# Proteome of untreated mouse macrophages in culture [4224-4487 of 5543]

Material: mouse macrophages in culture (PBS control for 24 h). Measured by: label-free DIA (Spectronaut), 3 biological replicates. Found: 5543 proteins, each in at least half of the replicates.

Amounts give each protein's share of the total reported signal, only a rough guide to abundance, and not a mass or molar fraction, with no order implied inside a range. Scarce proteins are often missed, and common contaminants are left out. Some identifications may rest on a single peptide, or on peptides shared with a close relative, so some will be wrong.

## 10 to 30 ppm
{"symbol": "Inpp1", "protein": "Inositol polyphosphate 1-phosphatase"}
{"symbol": "Orai1", "protein": "Calcium release-activated calcium channel protein 1"}
{"symbol": "Ttc5", "protein": "Tetratricopeptide repeat protein 5"}

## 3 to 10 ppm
{"gene_name": "Abhd4", "protein": "(Lyso)-N-acylphosphatidylethanolamine lipase"}
{"gene_name": "Acp5", "protein": "Tartrate-resistant acid phosphatase type 5"}
{"gene_name": "Acsf2", "protein": "Medium-chain acyl-CoA ligase ACSF2, mitochondrial"}
{"gene_name": "Acss2", "protein": "Acetyl-coenzyme A synthetase, cytoplasmic"}
{"gene_name": "Adgrl2", "protein": "Adhesion G protein-coupled receptor L2"}
{"gene_name": "Adissp", "protein": "Adipose-secreted signaling protein"}
{"gene_name": "Afg1l", "protein": "AFG1-like ATPase"}
{"gene_name": "Agpat4", "protein": "1-acyl-sn-glycerol-3-phosphate acyltransferase delta"}
{"gene_name": "Agpat5", "protein": "1-acyl-sn-glycerol-3-phosphate acyltransferase epsilon"}
{"gene_name": "Akt2", "protein": "RAC-beta serine/threonine-protein kinase"}
{"gene_name": "Apaf1", "protein": "Apoptotic protease-activating factor 1"}
{"gene_name": "Arfrp1", "protein": "ADP-ribosylation factor-related protein 1"}
{"gene_name": "Asap1", "protein": "Arf-GAP with SH3 domain, ANK repeat and PH domain-containing protein 1"}
{"gene_name": "Ash2l", "protein": "Set1/Ash2 histone methyltransferase complex subunit ASH2"}
{"gene_name": "Atp7a", "protein": "Copper-transporting ATPase 1"}
{"gene_name": "Baz1a", "protein": "Bromodomain adjacent to zinc finger domain protein 1A"}
{"gene_name": "Bcl2", "protein": "Apoptosis regulator Bcl-2"}
{"gene_name": "Bet1", "protein": "BET1 homolog"}
{"gene_name": "Bin3", "protein": "Bridging integrator 3"}
{"gene_name": "Bod1l", "protein": "Biorientation of chromosomes in cell division protein 1-like 1"}
{"gene_name": "Brap", "protein": "BRCA1-associated protein"}
{"gene_name": "Brd3", "protein": "Bromodomain-containing protein 3"}
{"gene_name": "Cab39l", "protein": "Calcium-binding protein 39-like"}
{"gene_name": "Cbll1", "protein": "E3 ubiquitin-protein ligase Hakai"}
{"gene_name": "Cd1d1", "protein": "Antigen-presenting glycoprotein CD1d1"}
{"gene_name": "Cd276", "protein": "CD276 antigen"}
{"gene_name": "Cd38", "protein": "ADP-ribosyl cyclase/cyclic ADP-ribose hydrolase 1"}
{"gene_name": "Cdc34", "protein": "Ubiquitin-conjugating enzyme E2 R1"}
{"gene_name": "Cdc42ep4", "protein": "Cdc42 effector protein 4"}
{"gene_name": "Chaf1b", "protein": "Chromatin assembly factor 1 subunit B"}
{"gene_name": "Chchd1", "protein": "Small ribosomal subunit protein mS37"}
{"gene_name": "Chchd7", "protein": "Coiled-coil-helix-coiled-coil-helix domain-containing protein 7"}
{"gene_name": "Chd8", "protein": "Chromodomain-helicase-DNA-binding protein 8"}
{"gene_name": "Chlsn", "protein": "Cholesin"}
{"gene_name": "Chst12", "protein": "Carbohydrate sulfotransferase 12"}
{"gene_name": "Cic", "protein": "Protein capicua homolog"}
{"gene_name": "Cit", "protein": "Citron Rho-interacting kinase"}
{"gene_name": "Clec2d", "protein": "C-type lectin domain family 2 member D"}
{"gene_name": "Cnn2", "protein": "Calponin-2"}
{"gene_name": "Cnot8", "protein": "CCR4-NOT transcription complex subunit 8"}
{"gene_name": "Col18a1", "protein": "Collagen alpha-1(XVIII) chain"}
{"gene_name": "Cops7b", "protein": "COP9 signalosome complex subunit 7b"}
{"gene_name": "Cox6a1", "protein": "Cytochrome c oxidase subunit 6A1, mitochondrial"}
{"gene_name": "Cryzl2", "protein": "Quinone oxidoreductase-like protein 2"}
{"gene_name": "Ctcf", "protein": "Transcriptional repressor CTCF"}
{"gene_name": "Ctu2", "protein": "Cytoplasmic tRNA 2-thiolation protein 2"}
{"gene_name": "Cuedc2", "protein": "CUE domain-containing protein 2"}
{"gene_name": "Cwc22", "protein": "Pre-mRNA-splicing factor CWC22 homolog"}
{"gene_name": "Cyp2a12", "protein": "Cytochrome P450 2A12"}
{"gene_name": "Dapk3", "protein": "Death-associated protein kinase 3"}
{"gene_name": "Dcxr", "protein": "L-xylulose reductase"}
{"gene_name": "Ddx56", "protein": "Probable ATP-dependent RNA helicase DDX56"}
{"gene_name": "Dgcr8", "protein": "Microprocessor complex subunit DGCR8"}
{"gene_name": "Dgke", "protein": "Diacylglycerol kinase epsilon"}
{"gene_name": "Dguok", "protein": "Deoxyguanosine kinase, mitochondrial"}
{"gene_name": "Dipk2a", "protein": "Divergent protein kinase domain 2A"}
{"gene_name": "Dnajc5", "protein": "DnaJ homolog subfamily C member 5"}
{"gene_name": "Dock4", "protein": "Dedicator of cytokinesis protein 4"}
{"gene_name": "Dpagt1", "protein": "UDP-N-acetylglucosamine--dolichyl-phosphate N-acetylglucosaminephosphotransferase"}
{"gene_name": "Dph1", "protein": "2-(3-amino-3-carboxypropyl)histidine synthase subunit 1"}
{"gene_name": "Dpp8", "protein": "Dipeptidyl peptidase 8"}
{"gene_name": "Dus3l", "protein": "tRNA-dihydrouridine(47) synthase [NAD(P)(+)]-like"}
{"gene_name": "Ears2", "protein": "Nondiscriminating glutamyl-tRNA synthetase EARS2, mitochondrial"}
{"gene_name": "Echdc1", "protein": "Ethylmalonyl-CoA decarboxylase"}
{"gene_name": "Ehmt1", "protein": "Histone-lysine N-methyltransferase EHMT1"}
{"gene_name": "Eif4e2", "protein": "Eukaryotic translation initiation factor 4E type 2"}
{"gene_name": "Endog", "protein": "Endonuclease G, mitochondrial"}
{"gene_name": "Eng", "protein": "Endoglin"}
{"gene_name": "Erg28", "protein": "Ergosterol biosynthetic protein 28 homolog"}
{"gene_name": "Eri1", "protein": "3'-5' exoribonuclease 1"}
{"gene_name": "Exosc5", "protein": "Exosome complex component RRP46"}
{"gene_name": "Fam114a1", "protein": "Protein Noxp20"}
{"gene_name": "Fam20b", "protein": "Glycosaminoglycan xylosylkinase"}
{"gene_name": "Fbxl20", "protein": "F-box/LRR-repeat protein 20"}
{"gene_name": "Fdx1", "protein": "Adrenodoxin, mitochondrial"}
{"gene_name": "Fgd4", "protein": "FYVE, RhoGEF and PH domain-containing protein 4"}
{"gene_name": "Fmnl3", "protein": "Formin-like protein 3"}
{"gene_name": "Gch1", "protein": "GTP cyclohydrolase 1"}
{"gene_name": "Gins2", "protein": "DNA replication complex GINS protein PSF2"}
{"gene_name": "Gins4", "protein": "DNA replication complex GINS protein SLD5"}
{"gene_name": "Gnl1", "protein": "Guanine nucleotide-binding protein-like 1"}
{"gene_name": "Gstk1", "protein": "Glutathione S-transferase kappa 1"}
{"gene_name": "Gstm2", "protein": "Glutathione S-transferase Mu 2"}
{"gene_name": "Gstt3", "protein": "Glutathione S-transferase theta-3"}
{"gene_name": "Gtf2e2", "protein": "General transcription factor IIE subunit 2"}
{"gene_name": "Gtpbp3", "protein": "5-taurinomethyluridine-[tRNA] synthase subunit GTPB3, mitochondrial"}
{"gene_name": "Gtpbp8", "protein": "GTP-binding protein 8"}
{"gene_name": "Gxylt1", "protein": "Glucoside xylosyltransferase 1"}
{"gene_name": "H2-Aa", "protein": "H-2 class II histocompatibility antigen, A-B alpha chain"}
{"gene_name": "Haus8", "protein": "HAUS augmin-like complex subunit 8"}
{"gene_name": "Hikeshi", "protein": "Protein Hikeshi"}
{"gene_name": "Il1rap", "protein": "Interleukin-1 receptor accessory protein"}
{"gene_name": "Ints8", "protein": "Integrator complex subunit 8"}
{"gene_name": "Ipo11", "protein": "Importin-11"}
{"gene_name": "Itga7", "protein": "Integrin alpha-7"}
{"gene_name": "Itgb3", "protein": "Integrin beta-3"}
{"gene_name": "Kank2", "protein": "KN motif and ankyrin repeat domain-containing protein 2"}
{"gene_name": "Kdsr", "protein": "3-ketodihydrosphingosine reductase"}
{"gene_name": "Keap1", "protein": "Kelch-like ECH-associated protein 1"}
{"gene_name": "Kif22", "protein": "Kinesin-like protein KIF22"}
{"gene_name": "Klf13", "protein": "Krueppel-like factor 13"}
{"gene_name": "Knop1", "protein": "Lysine-rich nucleolar protein 1"}
{"gene_name": "Kri1", "protein": "Protein KRI1 homolog"}
{"gene_name": "Lars2", "protein": "Probable leucine--tRNA ligase, mitochondrial"}
{"gene_name": "Ldhb", "protein": "L-lactate dehydrogenase B chain"}
{"gene_name": "Lias", "protein": "Lipoyl synthase, mitochondrial"}
{"gene_name": "Maco1", "protein": "Macoilin"}
{"gene_name": "Maob", "protein": "Amine oxidase [flavin-containing] B"}
{"gene_name": "Marchf6", "protein": "E3 ubiquitin-protein ligase MARCHF6"}
{"gene_name": "Mars2", "protein": "Methionine--tRNA ligase, mitochondrial"}
{"gene_name": "Med10", "protein": "Mediator of RNA polymerase II transcription subunit 10"}
{"gene_name": "Med22", "protein": "Mediator of RNA polymerase II transcription subunit 22"}
{"gene_name": "Med24", "protein": "Mediator of RNA polymerase II transcription subunit 24"}
{"gene_name": "Mettl26", "protein": "Methyltransferase-like 26"}
{"gene_name": "Mfn1", "protein": "Mitofusin-1"}
{"gene_name": "Micall2", "protein": "MICAL-like protein 2"}
{"gene_name": "Micu1", "protein": "Calcium uptake protein 1, mitochondrial"}
{"gene_name": "Mif4gd", "protein": "MIF4G domain-containing protein"}
{"gene_name": "Mnat1", "protein": "CDK-activating kinase assembly factor MAT1"}
{"gene_name": "Mpc1", "protein": "Mitochondrial pyruvate carrier 1"}
{"gene_name": "Mrpl1", "protein": "Large ribosomal subunit protein uL1m"}
{"gene_name": "Mrpl30", "protein": "Large ribosomal subunit protein uL30m"}
{"gene_name": "Mrpl48", "protein": "Large ribosomal subunit protein mL48"}
{"gene_name": "Msrb2", "protein": "Methionine-R-sulfoxide reductase B2, mitochondrial"}
{"gene_name": "Mtm1", "protein": "Myotubularin"}
{"gene_name": "Mtmr12", "protein": "Myotubularin-related protein 12"}
{"gene_name": "Nars2", "protein": "Asparaginyl-tRNA synthetase"}
{"gene_name": "Nat2", "protein": "Arylamine N-acetyltransferase 2"}
{"gene_name": "Nek6", "protein": "Serine/threonine-protein kinase Nek6"}
{"gene_name": "Nf1", "protein": "Neurofibromin"}
{"gene_name": "Nol7", "protein": "U3 small nucleolar RNA-associated protein NOL7"}
{"gene_name": "Nop53", "protein": "Ribosome biogenesis protein NOP53"}
{"gene_name": "Notch2", "protein": "Neurogenic locus notch homolog protein 2"}
{"gene_name": "Nr2c2ap", "protein": "Nuclear receptor 2C2-associated protein"}
{"gene_name": "Nrf1", "protein": "Nuclear respiratory factor 1"}
{"gene_name": "Nsd2", "protein": "Histone-lysine N-methyltransferase NSD2"}
{"gene_name": "Nsd3", "protein": "Histone-lysine N-methyltransferase NSD3"}
{"gene_name": "Ntmt1", "protein": "N-terminal Xaa-Pro-Lys N-methyltransferase 1"}
{"gene_name": "Numbl", "protein": "Numb-like protein"}
{"gene_name": "Obsl1", "protein": "Obscurin-like protein 1"}
{"gene_name": "Optn", "protein": "Optineurin"}
{"gene_name": "Ovca2", "protein": "Esterase OVCA2"}
{"gene_name": "Oxsm", "protein": "3-oxoacyl-[acyl-carrier-protein] synthase, mitochondrial"}
{"gene_name": "Pank3", "protein": "Pantothenate kinase 3"}
{"gene_name": "Pcid2", "protein": "PCI domain-containing protein 2"}
{"gene_name": "Pcm1", "protein": "Pericentriolar material 1 protein"}
{"gene_name": "Pdcd4", "protein": "Programmed cell death protein 4"}
{"gene_name": "Pde2a", "protein": "cGMP-dependent 3',5'-cyclic phosphodiesterase"}
{"gene_name": "Pde8a", "protein": "High affinity cAMP-specific and IBMX-insensitive 3',5'-cyclic phosphodiesterase 8A"}
{"gene_name": "Peds1", "protein": "Plasmanylethanolamine desaturase 1"}
{"gene_name": "Pex3", "protein": "Peroxisomal biogenesis factor 3"}
{"gene_name": "Pgm3", "protein": "Phosphoacetylglucosamine mutase"}
{"gene_name": "Pgs1", "protein": "CDP-diacylglycerol--glycerol-3-phosphate 3-phosphatidyltransferase, mitochondrial"}
{"gene_name": "Phc2", "protein": "Polyhomeotic-like protein 2"}
{"gene_name": "Phf2", "protein": "Lysine-specific demethylase PHF2"}
{"gene_name": "Phyh", "protein": "Phytanoyl-CoA dioxygenase, peroxisomal"}
{"gene_name": "Pikfyve", "protein": "1-phosphatidylinositol 3-phosphate 5-kinase"}
{"gene_name": "Pld1", "protein": "Phospholipase D1"}
{"gene_name": "Plekhf2", "protein": "Pleckstrin homology domain-containing family F member 2"}
{"gene_name": "Pnkd", "protein": "Probable thioesterase PNKD"}
{"gene_name": "Pnpo", "protein": "Pyridoxine-5'-phosphate oxidase"}
{"gene_name": "Poglut2", "protein": "Protein O-glucosyltransferase 2"}
{"gene_name": "Polr1d", "protein": "DNA-directed RNA polymerases I and III subunit RPAC2"}
{"gene_name": "Polr1g", "protein": "DNA-directed RNA polymerase I subunit RPA34"}
{"gene_name": "Polr3b", "protein": "DNA-directed RNA polymerase III subunit RPC2"}
{"gene_name": "Ppp1r8", "protein": "Nuclear inhibitor of protein phosphatase 1"}
{"gene_name": "Psmg4", "protein": "Proteasome assembly chaperone 4"}
{"gene_name": "Pter", "protein": "N-acetyltaurine hydrolase"}
{"gene_name": "Pus10", "protein": "tRNA pseudouridine synthase Pus10"}
{"gene_name": "Pusl1", "protein": "tRNA pseudouridine synthase-like 1"}
{"gene_name": "Q9D7E4", "protein": "UPF0449 protein C19orf25 homolog"}
{"gene_name": "Rab24", "protein": "Ras-related protein Rab-24"}
{"gene_name": "Rab34", "protein": "Ras-related protein Rab-34"}
{"gene_name": "Ramac", "protein": "RNA guanine-N7 methyltransferase activating subunit"}
{"gene_name": "Rel", "protein": "Proto-oncogene c-Rel"}
{"gene_name": "Reps1", "protein": "RalBP1-associated Eps domain-containing protein 1"}
{"gene_name": "Rex1bd", "protein": "Required for excision 1-B domain-containing protein"}
{"gene_name": "Rfk", "protein": "Riboflavin kinase"}
{"gene_name": "Rida", "protein": "2-iminobutanoate/2-iminopropanoate deaminase"}
{"gene_name": "Rilp", "protein": "Rab-interacting lysosomal protein"}
{"gene_name": "Riok3", "protein": "Serine/threonine-protein kinase RIO3"}
{"gene_name": "Rmc1", "protein": "Regulator of MON1-CCZ1 complex"}
{"gene_name": "Rmnd5a", "protein": "E3 ubiquitin-protein ligase RMND5A"}
{"gene_name": "Rnf214", "protein": "RING finger protein 214"}
{"gene_name": "Rrp7a", "protein": "Ribosomal RNA-processing protein 7 homolog A"}
{"gene_name": "Rsl24d1", "protein": "Probable ribosome biogenesis protein RLP24"}
{"gene_name": "Rufy2", "protein": "RUN and FYVE domain-containing protein 2"}
{"gene_name": "Scamp5", "protein": "Secretory carrier-associated membrane protein 5"}
{"gene_name": "Sdhd", "protein": "Succinate dehydrogenase [ubiquinone] cytochrome b small subunit, mitochondrial"}
{"gene_name": "Secisbp2l", "protein": "Selenocysteine insertion sequence-binding protein 2-like"}
{"gene_name": "Sft2d3", "protein": "Vesicle transport protein SFT2C"}
{"gene_name": "Sfxn2", "protein": "Sideroflexin-2"}
{"gene_name": "Slc25a25", "protein": "Mitochondrial adenyl nucleotide antiporter SLC25A25"}
{"gene_name": "Slc30a5", "protein": "Proton-coupled zinc antiporter SLC30A5"}
{"gene_name": "Slc35a2", "protein": "UDP-galactose translocator"}
{"gene_name": "Slc38a10", "protein": "Solute carrier family 38 member 10"}
{"gene_name": "Slc7a1", "protein": "High affinity cationic amino acid transporter 1"}
{"gene_name": "Slc7a6os", "protein": "Probable RNA polymerase II nuclear localization protein SLC7A6OS"}
{"gene_name": "Slc9a9", "protein": "Sodium/hydrogen exchanger 9"}
{"gene_name": "Snx15", "protein": "Sorting nexin-15"}
{"gene_name": "Sp100", "protein": "Nuclear autoantigen Sp-100"}
{"gene_name": "Spart", "protein": "Spartin"}
{"gene_name": "Spc25", "protein": "Kinetochore protein Spc25"}
{"gene_name": "Sra1", "protein": "Steroid receptor RNA activator 1"}
{"gene_name": "Stag1", "protein": "Cohesin subunit SA-1"}
{"gene_name": "Strada", "protein": "STE20-related kinase adapter protein alpha"}
{"gene_name": "Sugp1", "protein": "SURP and G-patch domain-containing protein 1"}
{"gene_name": "Swi5", "protein": "DNA repair protein SWI5 homolog"}
{"gene_name": "Tarbp2", "protein": "RISC-loading complex subunit TARBP2"}
{"gene_name": "Tars2", "protein": "Threonine--tRNA ligase, mitochondrial"}
{"gene_name": "Tars3", "protein": "Threonine--tRNA ligase 2, cytoplasmic"}
{"gene_name": "Tbc1d8b", "protein": "TBC1 domain family member 8B"}
{"gene_name": "Tbck", "protein": "TBC domain-containing protein kinase-like protein"}
{"gene_name": "Tdrkh", "protein": "Tudor and KH domain-containing protein"}
{"gene_name": "Telo2", "protein": "Telomere length regulation protein TEL2 homolog"}
{"gene_name": "Tent4b", "protein": "Terminal nucleotidyltransferase 4B"}
{"gene_name": "Timm22", "protein": "Mitochondrial import inner membrane translocase subunit Tim22"}
{"gene_name": "Tk2", "protein": "Thymidine kinase 2, mitochondrial"}
{"gene_name": "Tle5", "protein": "TLE family member 5"}
{"gene_name": "Tmed3", "protein": "Transmembrane emp24 domain-containing protein 3"}
{"gene_name": "Tmem115", "protein": "Transmembrane protein 115"}
{"gene_name": "Tmem147", "protein": "BOS complex subunit TMEM147"}
{"gene_name": "Tmem209", "protein": "Transmembrane protein 209"}
{"gene_name": "Tmem41a", "protein": "Transmembrane protein 41A"}
{"gene_name": "Tmem97", "protein": "Sigma intracellular receptor 2"}
{"gene_name": "Toe1", "protein": "Target of EGR1 protein 1"}
{"gene_name": "Tom1l2", "protein": "TOM1-like protein 2"}
{"gene_name": "Trappc1", "protein": "Trafficking protein particle complex subunit 1"}
{"gene_name": "Trappc9", "protein": "Trafficking protein particle complex subunit 9"}
{"gene_name": "Trim26", "protein": "Tripartite motif-containing protein 26"}
{"gene_name": "Trim32", "protein": "E3 ubiquitin-protein ligase TRIM32"}
{"gene_name": "Trim47", "protein": "E3 ubiquitin-protein ligase TRIM47"}
{"gene_name": "Trio", "protein": "Triple functional domain protein"}
{"gene_name": "Trmt1", "protein": "tRNA (guanine(26)-N(2))-dimethyltransferase"}
{"gene_name": "Trrap", "protein": "Transformation/transcription domain-associated protein"}
{"gene_name": "Tspo", "protein": "Translocator protein"}
{"gene_name": "Ttf2", "protein": "Transcription termination factor 2"}
{"gene_name": "Tut7", "protein": "Terminal uridylyltransferase 7"}
{"gene_name": "Ubap1", "protein": "Ubiquitin-associated protein 1"}
{"gene_name": "Ube2o", "protein": "(E3-independent) E2 ubiquitin-conjugating enzyme UBE2O"}
{"gene_name": "Ublcp1", "protein": "Ubiquitin-like domain-containing CTD phosphatase 1"}
{"gene_name": "Ubr3", "protein": "E3 ubiquitin-protein ligase UBR3"}
{"gene_name": "Ubtd1", "protein": "Ubiquitin domain-containing protein 1"}
{"gene_name": "Ubxn6", "protein": "UBX domain-containing protein 6"}
{"gene_name": "Uck1", "protein": "Uridine-cytidine kinase 1"}
{"gene_name": "Uevld", "protein": "Ubiquitin-conjugating enzyme E2 variant 3"}
{"gene_name": "Uri1", "protein": "Unconventional prefoldin RPB5 interactor"}
{"gene_name": "Urm1", "protein": "Ubiquitin-related modifier 1"}
{"gene_name": "Uros", "protein": "Uroporphyrinogen-III synthase"}
{"gene_name": "Usp46/Usp12", "protein": "Ubiquitin carboxyl-terminal hydrolase 46"}
{"gene_name": "Uxs1", "protein": "UDP-glucuronic acid decarboxylase 1"}
{"gene_name": "Uxt", "protein": "Protein UXT"}
{"gene_name": "Vps37c", "protein": "Vacuolar protein sorting-associated protein 37C"}
{"gene_name": "Vps8", "protein": "Vacuolar protein sorting-associated protein 8 homolog"}
{"gene_name": "Wbp4", "protein": "WW domain-binding protein 4"}
{"gene_name": "Wdr33", "protein": "pre-mRNA 3' end processing protein WDR33"}
{"gene_name": "Wipi2", "protein": "WD repeat domain phosphoinositide-interacting protein 2"}
{"gene_name": "Wnk2/Wnk3", "protein": "Serine/threonine-protein kinase WNK2"}
{"gene_name": "Yars2", "protein": "Tyrosine--tRNA ligase, mitochondrial"}
{"gene_name": "Znf148", "protein": "Zinc finger protein 148"}
{"gene_name": "Znf593", "protein": "Zinc finger protein 593"}